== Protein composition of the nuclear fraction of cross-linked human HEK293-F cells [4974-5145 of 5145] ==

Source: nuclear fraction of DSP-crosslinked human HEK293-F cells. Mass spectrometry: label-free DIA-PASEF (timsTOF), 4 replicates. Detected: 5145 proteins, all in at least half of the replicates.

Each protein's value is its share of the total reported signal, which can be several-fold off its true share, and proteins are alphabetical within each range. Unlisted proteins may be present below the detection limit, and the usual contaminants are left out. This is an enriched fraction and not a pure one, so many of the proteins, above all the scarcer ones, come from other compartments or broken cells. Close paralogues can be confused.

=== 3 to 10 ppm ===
gene	description	usual location
ADPGK	ADP-dependent glucokinase	secreted
AGTPBP1	Cytosolic carboxypeptidase 1	cytoplasm and cytosol
ANKRD50	Ankyrin repeat domain-containing protein 50	endosome
ATG7	Ubiquitin-like modifier-activating enzyme ATG7	cytoplasm and preautophagosomal structure
ATP7A	Copper-transporting ATPase 1	Golgi and cell membrane
BCLAF3	BCLAF1 and THRAP3 family member 3	mitochondrion
C16orf87	UPF0547 protein C16orf87	
CBR4	3-oxoacyl-[acyl-carrier-protein] reductase	mitochondrion
CDK6	Cyclin-dependent kinase 6	cytoplasm and nucleus
CENPH	Centromere protein H	nucleus and chromosome
CPT2	Carnitine O-palmitoyltransferase 2, mitochondrial	mitochondrion
CYLD	Ubiquitin carboxyl-terminal hydrolase CYLD	cytoplasm and perinuclear region
DCAF6	DDB1- and CUL4-associated factor 6	nucleus
EIF2B2	Translation initiation factor eIF2B subunit beta	cytoplasm and cytosol
ERCC6L	DNA excision repair protein ERCC-6-like	chromosome and centromere
ERICH1	Glutamate-rich protein 1	
F11R	Junctional adhesion molecule A	cell junction and tight junction
FMNL3	Formin-like protein 3	cytoplasm and cell membrane
FN1	Fibronectin	secreted and extracellular space
GFUS	GDP-L-fucose synthase	
GLI2	Zinc finger protein GLI2	nucleus and cytoplasm
GOLT1B	Vesicle transport protein GOT1B	Golgi
GTPBP8	GTP-binding protein 8	
HDAC7	Histone deacetylase 7	nucleus and cytoplasm
HEATR6	HEAT repeat-containing protein 6	
HINT3	Adenosine 5'-monophosphoramidase HINT3	cytoplasm and nucleus
HMOX1	Heme oxygenase 1	endoplasmic reticulum
ISCA2	Iron-sulfur cluster assembly 2 homolog, mitochondrial	mitochondrion
ITM2C	Integral membrane protein 2C	lysosome and cell membrane
JCAD	Junctional cadherin 5-associated protein	cell junction and adherens junction
KDELR1	ER lumen protein-retaining receptor 1	Golgi and cytoplasmic vesicle
KLHL42	Kelch-like protein 42	cytoplasm and cytoskeleton
MAP2K3	Dual specificity mitogen-activated protein kinase kinase 3	
MAP3K20	Mitogen-activated protein kinase kinase kinase 20	cytoplasm and nucleus
MARCHF7	E3 ubiquitin-protein ligase MARCHF7	cytoplasm
MBD6	Methyl-CpG-binding domain protein 6	nucleus and chromosome
MBLAC2	Acyl-coenzyme A thioesterase MBLAC2	endoplasmic reticulum and cell membrane
MTARC2	Mitochondrial amidoxime reducing component 2	mitochondrion and peroxisome
OTUD4	OTU domain-containing protein 4	cytoplasm and nucleus
PANK3	Pantothenate kinase 3	cytoplasm
PCYT2	Ethanolamine-phosphate cytidylyltransferase	
PIGU	GPI-anchor transamidase component PIGU	endoplasmic reticulum
RAB24	Ras-related protein Rab-24	cytoplasm and cytosol
REV3L	DNA polymerase zeta catalytic subunit	nucleus
RGPD5	RANBP2-like and GRIP domain-containing protein 5/6	cytoplasm
RIOK2	Serine/threonine-protein kinase RIO2	cytoplasm
ROR1	Inactive tyrosine-protein kinase transmembrane receptor ROR1	membrane and cell projection
RTEL1	Regulator of telomere elongation helicase 1	nucleus
SCARF2	Scavenger receptor class F member 2	membrane
SEPHS2	Selenide, water dikinase 2	
SHROOM1	Protein Shroom1	cytoplasm and cytoskeleton
SLC30A9	Proton-coupled zinc antiporter SLC30A9, mitochondrial	mitochondrion and nucleus
SMAP	Small acidic protein	
SNAP91	Clathrin coat assembly protein AP180	cell membrane and membrane
SNX4	Sorting nexin-4	early endosome membrane
SORBS2	Sorbin and SH3 domain containing 2	
SPTLC2	Serine palmitoyltransferase 2	endoplasmic reticulum
STK10	Serine/threonine-protein kinase 10	cell membrane
STON2	Stonin-2	
TBC1D1	TBC1 domain family member 1	nucleus
TEDC1	Tubulin epsilon and delta complex protein 1	cell projection and cilium
TRAPPC6B	Trafficking protein particle complex subunit 6B	Golgi and endoplasmic reticulum
TTC5	Tetratricopeptide repeat protein 5	nucleus and cytoplasm
TUBGCP6	Gamma-tubulin complex component 6	cytoplasm and cytoskeleton
VPS39	Vam6/Vps39-like protein	cytoplasm and lysosome
XPNPEP1	Xaa-Pro aminopeptidase 1	cytoplasm and cytosol
XYLB	Xylulose kinase	
ZNF618	Zinc finger protein 618	nucleus and chromosome
ZNF770	Zinc finger protein 770	nucleus

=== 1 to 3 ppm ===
gene	protein name	usual location
AAGAB	Alpha- and gamma-adaptin-binding protein p34	cytoplasm and cytosol
ABCB8	Mitochondrial potassium channel ATP-binding subunit	mitochondrion
ABL1	Tyrosine-protein kinase ABL1	cytoplasm and cytoskeleton
ABL2	Tyrosine-protein kinase ABL2	cytoplasm and cytoskeleton
ABTB3	Ankyrin repeat- and BTB/POZ domain-containing protein 3	membrane
ACAA1	3-ketoacyl-CoA thiolase, peroxisomal	peroxisome
ANAPC11	Anaphase-promoting complex subunit 11	cytoplasm and nucleus
ANAPC16	Anaphase-promoting complex subunit 16	cytoplasm and nucleus
ARHGAP23	Rho GTPase-activating protein 23	
ARHGAP26	Rho GTPase-activating protein 26	endosome membrane and cytoplasm
ARHGEF11	Rho guanine nucleotide exchange factor 11	cytoplasm and membrane
ATG5	Autophagy protein 5	cytoplasm and preautophagosomal structure membrane
ATP8A1	Phospholipid-transporting ATPase IA	cytoplasmic vesicle and secretory vesicle
B2M	Beta-2-microglobulin	secreted and cell surface
BDP1	Transcription factor TFIIIB component B'' homolog	nucleus
BPNT2	Golgi-resident adenosine 3',5'-bisphosphate 3'-phosphatase	Golgi
C19orf53	Leydig cell tumor 10 kDa protein homolog	
CA8	Carbonic anhydrase-related protein	
CADM4	Cell adhesion molecule 4	membrane
CANT1	Soluble calcium-activated nucleotidase 1	endoplasmic reticulum and Golgi
CASP9	Caspase-9	
CDC6	Cell division control protein 6 homolog	nucleus and cytoplasm
CDK5RAP2	CDK5 regulatory subunit-associated protein 2	cytoplasm and cytoskeleton
CEP78	Centrosomal protein of 78 kDa	
CIAO2B	Cytosolic iron-sulfur assembly component 2B	nucleus and cytoplasm
COMMD7	COMM domain-containing protein 7	cytoplasmic vesicle
DLGAP4	Disks large-associated protein 4	membrane
DNAJB12	DnaJ homolog subfamily B member 12	endoplasmic reticulum and nucleus
DNASE1L1	Deoxyribonuclease-1-like 1	endoplasmic reticulum
DPH1	2-(3-amino-3-carboxypropyl)histidine synthase subunit 1	nucleus and cytoplasm
ECD	Protein ecdysoneless homolog	cytoplasm and nucleus
FAM3A	Protein FAM3A	secreted
FANCM	Fanconi anemia group M protein	nucleus
FLRT2	Leucine-rich repeat transmembrane protein FLRT2	cell membrane and endoplasmic reticulum
FNBP1L	Formin-binding protein 1-like	cytoplasm and cytoskeleton
GPRIN1	G protein-regulated inducer of neurite outgrowth 1	cell membrane and cell projection
HECA	Headcase protein homolog	
HELZ2	3'-5' exoribonuclease HELZ2	cytoplasm
IFT74	Intraflagellar transport protein 74 homolog	cell projection and cilium
KIAA0586	Protein TALPID3	cytoplasm and cytoskeleton
LMF2	Lipase maturation factor 2	endoplasmic reticulum
LRRC42	Leucine-rich repeat-containing protein 42	
LRRC4B	Leucine-rich repeat-containing protein 4B	membrane and presynaptic cell membrane
MB21D2	Nucleotidyltransferase MB21D2	
MELTF	Melanotransferrin	cell membrane
MTFP1	Mitochondrial fission process protein 1	mitochondrion
MTFR1L	Mitochondrial fission regulator 1-like	mitochondrion
MXI1	Max-interacting protein 1	nucleus
NCAM1	Neural cell adhesion molecule 1	cell membrane and secreted
NDUFAF7	Protein arginine methyltransferase NDUFAF7, mitochondrial	mitochondrion
NGLY1	Peptide-N(4)-(N-acetyl-beta-glucosaminyl)asparagine amidase	cytoplasm
NOA1	Nitric oxide-associated protein 1	mitochondrion
OSBPL1A	Oxysterol-binding protein-related protein 1	late endosome
PCDH19	Protocadherin-19	cell membrane
PDE8A	High affinity cAMP-specific and IBMX-insensitive 3',5'-cyclic phosphodiesterase 8A	
PEX6	Peroxisomal ATPase PEX6	cytoplasm and cytosol
PFKL	ATP-dependent 6-phosphofructokinase, liver type	cytoplasm
PHKA2	Phosphorylase b kinase regulatory subunit alpha, liver isoform	cell membrane
PLEKHH3	Pleckstrin homology domain-containing family H member 3	
PLXNB2	Plexin-B2	cell membrane
PPFIA3	Liprin-alpha-3	cytoplasm and cytoplasmic vesicle
PTDSS2	Phosphatidylserine synthase 2	endoplasmic reticulum
PUS3	tRNA pseudouridine(38/39) synthase	nucleus
RAB22A	Ras-related protein Rab-22A	endosome membrane and cell membrane
REST	RE1-silencing transcription factor	nucleus and cytoplasm
RINT1	RAD50-interacting protein 1	cytoplasm and endoplasmic reticulum
RMC1	Regulator of MON1-CCZ1 complex	lysosome and late endosome membrane
RNF31	E3 ubiquitin-protein ligase RNF31	cytoplasm
RPS6KB2	Ribosomal protein S6 kinase beta-2	cytoplasm and nucleus
RTN4RL2	Reticulon-4 receptor-like 2	cell membrane and membrane raft
SBNO2	Protein strawberry notch homolog 2	
SCD5	Stearoyl-CoA desaturase 5	endoplasmic reticulum
SH2B1	SH2B adapter protein 1	cytoplasm and membrane
SMYD4	Protein-lysine N-methyltransferase SMYD4	nucleus and cytoplasm
SNTA1	Alpha-1-syntrophin	cell membrane and sarcolemma
SOX9	Transcription factor SOX-9	nucleus
SPR	Sepiapterin reductase	cytoplasm
SREBF2	Sterol regulatory element-binding protein 2	endoplasmic reticulum and Golgi
SRR	Serine racemase	
SSBP4	Single-stranded DNA-binding protein 4	nucleus
STK39	STE20/SPS1-related proline-alanine-rich protein kinase	cytoplasm and nucleus
SUFU	Suppressor of fused homolog	cytoplasm and nucleus
SZRD1	SUZ RNA-binding domain-containing	
TBCK	TBC domain-containing protein kinase-like protein	cytoplasm and cytoskeleton
TEPSIN	AP-4 complex accessory subunit Tepsin	
TFCP2L1	Transcription factor CP2-like protein 1	nucleus
TKFC	Triokinase/FMN cyclase	
TPRN	Taperin	cell projection and stereocilium
TRAPPC9	Trafficking protein particle complex subunit 9	Golgi and endoplasmic reticulum
TSR3	18S rRNA aminocarboxypropyltransferase	cytoplasm
TTC38	Tetratricopeptide repeat protein 38	
TXNDC15	Thioredoxin domain-containing protein 15	cell projection and cilium membrane
ULBP3	UL16-binding protein 3	cell membrane
VWA8	von Willebrand factor A domain-containing protein 8	mitochondrion and peroxisome
WHR1	Winged helix repair factor 1	nucleus and cytoplasm
YJU2B	Probable splicing factor YJU2B	nucleus
YY2	Transcription factor YY2	nucleus
ZBTB44	Zinc finger and BTB domain-containing protein 44	nucleus
ZDHHC17	Palmitoyltransferase ZDHHC17	Golgi and cytoplasmic vesicle membrane
ZGRF1	5'-3' DNA helicase ZGRF1	nucleus
ZNF414	Zinc finger protein 414	nucleus
ZNF518B	Zinc finger protein 518B	nucleus

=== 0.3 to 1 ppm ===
gene	name	usual location
CHTF8	Chromosome transmission fidelity protein 8 homolog	nucleus